Mrc1, Macrophage mannose receptor 1 in Mus musculus [Q61830]

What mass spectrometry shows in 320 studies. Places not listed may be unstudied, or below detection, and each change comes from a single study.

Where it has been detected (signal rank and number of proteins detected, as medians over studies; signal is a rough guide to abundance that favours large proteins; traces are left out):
  liver endothelial cells; #6 of 4100 (1 study)
  liver sinusoidal endothelial cells; #18 of 6500 (1 study)
  preosteoclasts; #83 of 5600 (1 study)
  back skin dermis; #77 of 1900 (1 study)
  dorsal root ganglion macrophages; #82 of 1900 (1 study)
  alveolar macrophages; #150 of 4000 (1 study)
  ear dermis; #140 of 2000 (1 study)
  mammary xenograft tumor (Homo sapiens with Mus musculus); #330 of 8100 (1 study)
  bone marrow-derived macrophages; #300 of 4300 (12 studies, middle half 160 to 550)
  splenic red pulp macrophages; #420 of 6400 (1 study)
  subcutaneous white adipose tissue; #440 of 6100 (3 studies, 360 to 610)
  hepatocellular carcinoma tumor; #190 of 1100 (1 study)
  liver-recruited macrophages; #410 of 4600 (1 study)
  BV-2 cells; #320 of 2500 (3 studies, 140 to 530)
  glomeruli; #690 of 9700 (1 study)
  epididymal white adipose tissue; #550 of 4800 (5 studies, 450 to 820)
  diaphragm; #630 of 6100 (1 study)
  mesangial cells; #500 of 3500 (1 study)
  macrophages; #680 of 5500 (2 studies, 110 to 1300)
  bone marrow-derived dendritic cells (Mus musculus with Murine coronavirus); #520 of 2600 (1 study)
  ascites; #400 of 1500 (2 studies, 380 to 410)
  subcutaneous adipose tissue; #830 of 6200 (2 studies, 760 to 900)
  N9 microglia; #880 of 6300 (1 study)
  kidney glomerulus; #1000 of 8800 (1 study)
  adipose tissue; #940 of 6500 (1 study)
  bronchoalveolar lavage fluid; #380 of 1100 (3 studies, 220 to 390)
  thoracic aorta; #1100 of 7900 (1 study)
  bone marrow; #990 of 6200 (3 studies, 160 to 1500)
  blood serum; #370 of 840 (3 studies, 97 to 530)
  testis; #950 of 5500 (8 studies, middle half 710 to 1800)
  paw skin; #1100 of 6900 (2 studies, 990 to 1200)
  gonadal white adipocytes; #1200 of 7600 (1 study)
  bone marrow-derived dendritic cells; #770 of 2900 (2 studies, 410 to 1100)
  gonadal white adipose tissue; #480 of 1000 (1 study)
  spleen; #1200 of 6300 (12 studies, middle half 990 to 1900)
  blood plasma; #560 of 1200 (4 studies, 360 to 740)
  dorsal root ganglion; #1500 of 7900 (3 studies, 510 to 3100)
  back skin; #1000 of 3600 (1 study)
  gonadal adipose tissue; #1300 of 6400 (1 study)
  monocytic MDSCs; #730 of 1900 (1 study)
  sciatic nerve; #1300 of 5500 (6 studies, 300 to 1800)
  tendon; #930 of 3000 (2 studies, 880 to 990)
  Hoxb8-derived macrophages; #1200 of 5100 (2 studies, 890 to 1600)
  embryo head; #1500 of 7400 (1 study)
  quadriceps muscle; #1200 of 4200 (2 studies, 680 to 1700)
  skin; #930 of 2600 (4 studies, 170 to 1500)
  forepaw; #1100 of 3500 (1 study)
  visceral adipose tissue; #1600 of 6300 (2 studies, 1000 to 2100)
  microglia; #1500 of 5500 (6 studies, 240 to 1800)
  liver; #1400 of 4900 (81 studies, middle half 880 to 1600)
  left atrium; #1500 of 5300 (2 studies, 1400 to 1500)
  cerebrospinal fluid; #930 of 1900 (3 studies, 690 to 990)
  soleus muscle; #1400 of 4500 (6 studies, 1000 to 2600)
  lung neutrophils; #1400 of 3800 (1 study)
  superior mesenteric artery; #1100 of 2400 (1 study)
  aorta; #1300 of 3600 (5 studies, 880 to 2000)
  circle of Willis; #1400 of 4000 (1 study)
  immortalized macrophages; #1300 of 3400 (2 studies)
  heart infarct border zone; #1200 of 2900 (1 study)
  cerebral microvessels; #1100 of 2300 (1 study)
  stomach; #2000 of 7700 (3 studies, 1500 to 2400)
  peritoneal exudate cells; #1600 of 4700 (1 study)
  glomerulus; #1800 of 6200 (4 studies, 680 to 3600)
  fetal liver HSPCs; #1400 of 3800 (1 study)
  aortic arch; #1000 of 1900 (2 studies, 690 to 1400)
  flexor digitorum brevis muscle; #960 of 1700 (1 study)
  rectus femoris muscle; #1200 of 2700 (1 study)
  muscle; #1400 of 3500 (2 studies, 920 to 1900)
  heart left ventricle; #1700 of 5000 (3 studies, 900 to 1800)
  brown adipose tissue; #1700 of 4700 (8 studies, middle half 1300 to 1800)
  lung; #1900 of 5700 (19 studies, middle half 1400 to 2300)
  lung tumor; #1900 of 5500 (1 study)
  cardiomyocytes; #1900 of 5500 (1 study)
  right atrium; #1900 of 5500 (2 studies, 1600 to 2200)
  aortic root; #1300 of 2400 (1 study)
  colon; #1600 of 3700 (10 studies, middle half 1200 to 2200)
  ovary; #2200 of 6900 (2 studies, 730 to 3600)
  immortalized bone marrow-derived macrophages; #1700 of 3900 (4 studies, 660 to 2400)
  skeletal muscle; #1600 of 3500 (14 studies, middle half 1400 to 1800)
  femur; #2200 of 6200 (1 study)
  colon (Mus musculus with Citrobacter rodentium); #1900 of 4700 (1 study)
  right ventricle; #1900 of 4900 (3 studies, 1500 to 2200)
  large intestine; #2400 of 7300 (1 study)
  pancreas; #2300 of 7000 (3 studies, 300 to 3000)
  gastrocnemius muscle; #1900 of 4700 (2 studies, 1100 to 2800)
  peritoneal macrophages; #2400 of 6800 (1 study)
  heart; #1900 of 4200 (25 studies, middle half 1300 to 2500)
  forebrain; #2600 of 7600 (1 study)
  forearm bone; #2400 of 6400 (1 study)
  calvaria; #2100 of 4600 (1 study)
  peritoneal mast cells; #2100 of 4700 (1 study)
  cecal submucosal edema; #1400 of 2100 (1 study)
  thymus; #2800 of 7900 (2 studies, 2200 to 3400)
  pelvis; #2500 of 6100 (1 study)
  left ventricle; #2300 of 4900 (4 studies, 1700 to 2400)
  cecum; #2100 of 4200 (1 study)
  distal colon; #2600 of 6000 (1 study)
  muscle-tendon junction; #2000 of 3400 (1 study)
  tibialis anterior muscle; #1800 of 3000 (1 study)
  lineage-negative bone marrow cells; #2200 of 4000 (1 study)
  hepatocytes; #2200 of 3900 (3 studies, 2200 to 2600)
  neuroblastoma tumor; #3200 of 8200 (2 studies, 2000 to 4500)
  peripheral nerve; #2000 of 2900 (1 study)
  round spermatids; #2700 of 5200 (1 study)
  proximal colon; #2900 of 5900 (1 study)
  sublingual gland; #2400 of 3900 (1 study)
  sperm; #2600 of 4700 (2 studies, 2300 to 3000)
  blood basophils; #2400 of 3700 (1 study)
  jejunum; #3600 of 7600 (2 studies, 1900 to 5400)
  small intestine; #3500 of 6900 (1 study)
  submandibular gland; #2600 of 3900 (1 study)
  IMG microglial cells; #4000 of 8100 (1 study)
  brain endothelial cells; #3200 of 4900 (2 studies, 2900 to 3500)
  cortical astrocytes; #3800 of 6500 (1 study)
  kidney; #3900 of 6800 (7 studies, 1400 to 5200)
  intestine; #4200 of 7800 (2 studies, 3400 to 5000)
  spinal cord macrophages; #4400 of 8400 (1 study)
  NSC-34 cells; #3800 of 6300 (1 study)
  spinal cord; #4000 of 6900 (1 study)
  brain; #4400 of 7800 (5 studies, 2500 to 5600)
  ileum; #3900 of 6100 (1 study)
  cortex; #4100 of 6700 (1 study)
  cardiac outflow tract; #4000 of 6200 (1 study)
  cerebral cortex; #4800 of 8600 (1 study)
  hippocampus; #5000 of 7700 (3 studies, 3900 to 5700)

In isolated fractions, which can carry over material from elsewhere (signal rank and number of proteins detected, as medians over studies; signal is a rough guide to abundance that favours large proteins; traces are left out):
  bone marrow-derived macrophages, phagosomes; #17 of 2100 (1 study)
  spleen, integral membranes; #36 of 2200 (1 study)
  urinary bladder, integral membranes; #85 of 1800 (1 study)
  tail tendon, soluble fraction; #140 of 2600 (1 study)
  lung, integral membranes; #140 of 2200 (1 study)
  skeletal muscle, integral membranes; #100 of 1100 (1 study)
  lung, extracellular vesicles; #210 of 2600 (1 study)
  macrophages, ribosomes; #200 of 1400 (1 study)
  adipocytes, extracellular vesicles; #240 of 1800 (1 study)
  heart, integral membranes; #240 of 1100 (1 study)
  gonadal white adipocytes, culture medium; #650 of 6900 (1 study)
  bone marrow-derived dendritic cells, phagosomes; #380 of 2300 (1 study)
  bone marrow-derived macrophages, culture medium; #280 of 1200 (1 study)
  testis, 80S ribosomes; #310 of 1400 (1 study)
  liver, cytoplasm; #690 of 6600 (1 study)
  heart, membranes; #550 of 3800 (2 studies, 540 to 560)
  gastrocnemius muscle, soluble fraction; #770 of 4300 (1 study)
  heart left ventricle, soluble fraction; #1100 of 5500 (1 study)
  MH-S cells, extracellular vesicles; #1100 of 4300 (1 study)
  bone marrow, membranes; #2200 of 8500 (1 study)

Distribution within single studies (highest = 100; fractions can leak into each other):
  left atrium 100, right ventricle 96, left ventricle 70, right atrium 45
  mesangial cells 100, glomerular endothelial cells 4
  liver 100, brain 17, kidney 16
  lung 100, spleen 3
  BV-2 cells 100, cultured microglia 5, microglia 1
  liver 100, brain 29, kidney 21
  subcutaneous white adipose tissue 100, gonadal adipose tissue 37, spleen 30, bone marrow 26, down to brain 3
  paw skin 100, sciatic nerve 65, dorsal root ganglion 29

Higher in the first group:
  angiotensin II infusion vs saline [aorta segments of adult male Ldlr-/- mice]: 2× (n=48)
  high-fat diet vs regular chow diet, 6 months [aorta of Ldlr-deficient mice]: 1.6× (n=4)
  H. pylori gavage (4 weeks) vs water gavage [serum of mice]: 1.8× (n=6)
  Compound 27 Elovl1 inhibitor (5 days) vs vehicle [cytoplasmic fraction of bone marrow cells from INR leukemic mice co-cultured with bone marrow endothelial cells]: 2.3× (n=3)
  Compound 27 Elovl1 inhibitor (7 days) vs vehicle [membrane fraction of bone marrow cells from INR leukemic mice co-cultured with bone marrow endothelial cells]: 2.7× (n=3)
  high-fat diet vs normal chow diet [interscapular brown adipose tissue of mice]: 1.7× (n=4)
  treated vs untreated [distal colon of mice]: 3.2× (n=8)
  8 weeks high-fat diet vs 8 weeks regular chow [epididymal visceral white adipose tissue of mice]: 3.8× (n=5)
  4 weeks high-fat diet then 4 weeks chow vs 8 weeks regular chow [epididymal visceral white adipose tissue of mice]: 3.1× (n=5)
  heterozygous Chchd10 mutant knock-in vs wild type [heart tissue of mice]: 1.7× (n=4)
  AAV wild-type Rbm20 vs PBS, in wild-type mice [hearts of mice]: 1.4× (n=4)
  interleukin-4 (24 h) vs untreated, in wild type cells [immortalized adult-derived mouse microglial (IMG) cells]: 13× (n=3)
  interleukin-4 (24 h) vs untreated, in Kdm5b knockout cells [immortalized adult-derived mouse microglial (IMG) cells]: 11× (n=3)
  extracellular lipid IVa vs extracellular Kdo2-lipid A (1 ng/mL, 24 h) [immortalized bone-marrow-derived macrophages from mice]: 1.6× (n=3)
  unilateral ureteral obstruction vs sham operation [kidney of adult mice]: quantified only in UUO (n=5)
  Pkd1nl/nl vs wild type [extracted fraction of kidneys from mice]: quantified only in Pkd1 nl/nl (n=4)
  liver-specific Uox knockout vs control [kidney of mice with hepatocyte-specific Uox deletion and control mice]: 4.2× (n=6)
  old (20 months) vs young (3 months) [left ventricle of male C57BL/6J mice]: 1.6× (n=5)
  AML1-ETO-driven vs MLL-AF9-driven leukemia [leukemia stem cell-enriched GFP+Kit+ bone marrow cells from mice transplanted with LSK cells transduced with an oncogene]: 9.2× (n=4)
  Slc6a6 (TauT) knockout vs wild type [Lin-negative leukemia stem cells sorted from spleens of leukemic mice]: 2.5× (n=5)
  high-fat diet vs regular chow diet, 3 months [liver of Ldlr-deficient mice]: 2× (n=6)
  high-fat diet vs regular chow diet, 6 months [liver of Ldlr-deficient mice]: 2.2× (n=6)
  Nedd4-2 conditional knockout vs control, both on vehicle food [lungs of adult mice with doxycycline-inducible Nedd4-2 deletion in lung epithelial cells and littermate controls]: 2.4× (n=8)
  bleomycin-induced fibrosis at day 28 vs healthy day 0 [lung tissue of mice]: 1.8× (n=4)
  bleomycin vs saline, in Vcan heterozygous mice [lung tissue of mice]: 8.6× (n=3)
  bleomycin (21 days) vs PBS, in wild type [lung of adult C57BL/6J mice]: 1.6× (n=3)
  Cln3Δex7/8 homozygous vs control, at 12 months of age [acutely isolated (CD11b MACS) microglia from mice]: 1.6× (n=4)
  treated vs untreated [proximal colon of mice]: 2.6× (n=8)
  IL-4 (48 h) vs untreated [mouse RAW264.7 macrophage cell line]: quantified only in M2 IL-4 (n=3, technical repeats)
  chronic hypoxia vs standard chow diet (normoxia) [right ventricle of adult mice]: 1.6× (n=4)
  smooth muscle-specific LRP1 knockout vs wild type [superior mesenteric artery of 14-week-old mice]: 1.8× (n=4)
  human aromatase overexpression (AROM+) vs wild type [testis of 11-month-old male mice]: 2.4× (n=3)

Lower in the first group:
  obese vs lean mice, ultracentrifugation-isolated AdEVs [adipocyte-derived extracellular vesicles from epididymal white adipose tissue of male C57BL/6J mice, isolated by ultracentrifugation]: 1.8× (n=4)
  methyl beta-cyclodextrin (24 h) vs vehicle [membrane fraction of bone marrow cells from INR leukemic mice cultured ex vivo]: 2.5× (n=3)
  LPS (48 h) vs untreated, wild type [bone marrow-derived macrophages from mice]: 2.6× (n=3)
  M1 polarisation vs M0, wild-type macrophages [conditioned medium (secretome) of cultured wild-type mouse bone marrow-derived macrophages]: 3.6× (n=4)
  PGN4.9 nanoadjuvant vs no nanoadjuvant, in IL-4-polarised macrophages [bone marrow-derived macrophages from C57BL/6 mice differentiated in culture with M-CSF]: 4.1× (n=3)
  4 weeks vs 1 week of age [brain of C57BL/6J mice]: 1.7× (n=9)
  pexidartinib (PLX3397) microglia depletion vs untreated control [cerebrospinal fluid of 3-month-old C57BL/6J mice]: quantified only in control (n=9)
  DSS colitis day 10 vs healthy [decellularized extracellular matrix of colon from mice]: 2.5× (n=5)
  DSS colitis day 80 vs healthy [decellularized extracellular matrix of colon from mice]: 2.4× (n=5)
  Borcs7 knockout vs vector control [Hoxb8-derived mouse macrophages]: 1.5× (n=8)
  Kdm5b knockout pool vs wild type [immortalized adult-derived mouse microglial (IMG) cells]: 1.9× (n=3)
  Kdm5b knockout pool vs wild type, both with interleukin-4 for 24 h [immortalized adult-derived mouse microglial (IMG) cells]: 1.7× (n=3)
  Pam3CSK4 (100 ng/mL, 6 h) vs untreated [immortalized bone-marrow-derived macrophages from mice]: 2.1× (n=3)
  extracellular Kdo2-lipid A (1 ng/mL, 24 h) vs untreated [immortalized bone-marrow-derived macrophages from mice]: 1.9× (n=3)
  transfected Kdo2-lipid A (1 ng/mL, 24 h) vs untreated [immortalized bone-marrow-derived macrophages from mice]: 1.9× (n=3)
  Pam3CSK4 priming then transfected Kdo2-lipid A vs untreated [immortalized bone-marrow-derived macrophages from mice]: 2× (n=3)
  LPS (24 h) vs untreated [immortalized mouse macrophages (wild type)]: 1.7× (n=3)
  LPS (24 h) vs untreated, in MARCKS knockout cells [immortalized mouse macrophages with CRISPR MARCKS knockout]: 2.3× (n=3)
  wild-type Citrobacter rodentium infection vs uninfected [intestinal epithelial cells isolated from the colon of mice]: 2.1× (n=2)
  4 weeks vs 1 week of age [kidney of C57BL/6J mice]: 2.1× (n=10)
  DEN-induced tumor vs nontumor tissue of DEN-treated mice [mitochondria isolated from liver of adult C3H/HeJ mice]: 1.6× (n=9)
  HPRT1 DsiRNA lipid nanoparticles vs no lipid nanoparticles, LDLR knockout [liver of mice]: 1.6× (n=3)
  hepatocyte Tsc1 knockout with RagA GTP vs wild type [livers of adult female mice after 24 h fasting]: 1.6× (n=4)
  high-fat diet with ethanol in drinking water vs untreated [peptidisc membrane protein library from liver of mice]: 2.6× (n=3)
  pirfenidone vs vehicle in Nedd4-2 conditional knockout mice [lungs of adult mice with doxycycline-inducible Nedd4-2 deletion in lung epithelial cells and littermate controls]: 2.2× (n=8)
  Neisseria OMVs (50 µg/mL, 24 h) vs PBS [mouse macrophages in culture]: 2.5× (n=3)
  APP NL-G-F knock-in vs wild type, 12 months old [CD11b-positive microglia isolated from cerebrum of mice]: 3.4× (n=3)
  24 h 2D culture of primary hepatocytes vs whole liver [primary hepatocytes isolated from liver of adult male C57BL/6NTac mice and 2D-cultured vs liver of adult male C57BL/6NTac mice]: 3.4× (n=8)
  high-fat diet vs control diet [subcutaneous white adipose tissue of adult male C57BL/6 mice]: 2.1× (n=6)
  cold (5 °C) vs thermoneutral (30 °C), 3 weeks [subcutaneous white adipose tissue of male C57BL/6J mice]: 1.5× (n=5)

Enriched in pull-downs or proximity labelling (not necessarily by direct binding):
  TurboID-expressing cells vs untransduced cells, both with biotin and PBS [streptavidin pull-downs of biotinylated proteins from BV-2 mouse microglia expressing TurboID alone vs streptavidin pull-downs of biotinylated proteins from untransduced BV-2 mouse microglia]: 19× (n=3)
  BMAL1 pull-down vs IgG control, ZT7 [chromatin immunoprecipitates from formaldehyde-crosslinked lung of C57BL/6N mice]: 2.8× (n=3)
  TGM4 pull-down vs control pull-down [neutravidin pull-downs from mouse splenocytes]: quantified only in TGM4 (n=3)

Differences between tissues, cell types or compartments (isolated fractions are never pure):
  brain capillary fraction vs whole brain lysate [Mus musculus]: 5.9× higher (n=4)
  dorsal spinal cord vs dorsal root ganglia [Mus musculus]: quantified only in DRG (n=6)
  kidney vs brain [Mus musculus]: 1.4× lower (n=2)
  kidney vs liver, ZT4 [Mus musculus nuclear extract]: 5× lower (n=3)
  kidney vs liver, ZT7 [Mus musculus nuclear extract]: 7.7× lower (n=3)
  kidney vs liver, ZT10 [Mus musculus nuclear extract]: 11× lower (n=3)
  liver vs brain [Mus musculus]: 5.8× higher (n=2)
  pericentric heterochromatin vs whole nuclei, liver [Mus musculus liver]: quantified only in liver nuclei (n=3)
  liver vs brain [Mus musculus]: 3.4× higher (n=2)
  lung vs kidney [Mus musculus]: quantified only in lung (n=3)
  lung vs liver [Mus musculus membranes]: 1.8× lower (n=3)
  lung vs liver, ZT7 [Mus musculus nuclear extract]: 2× lower (n=3)
  mesangial cells vs endothelial cells [Mus musculus]: 25× higher (n=5)
  right atrium vs right ventricle [heart tissue of mice]: 2× lower (n=3)
  tendon vs central muscle [soleus muscle of mice, dissected into parts]: 5.5× higher (n=4)
  tendon vs muscle-tendon junction [soleus muscle of mice, dissected into parts]: 5.3× higher (n=4)

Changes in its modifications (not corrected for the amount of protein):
  T1220 O-GalNAc glycosylation (Q61830): Galnt3 knockout vs wild type [submandibular gland of six-month-old female mice]: 1.5× lower (n=2)
  T1220 O-GalNAc glycosylation (Q61830): Galnt3 knockout vs wild type [submandibular gland of six-month-old male mice]: 1.4× lower (n=2)
  T936 O-GalNAc glycosylation (Q61830): Galnt3 knockout vs wild type [submandibular gland of six-month-old female mice]: 1.3× lower (n=2)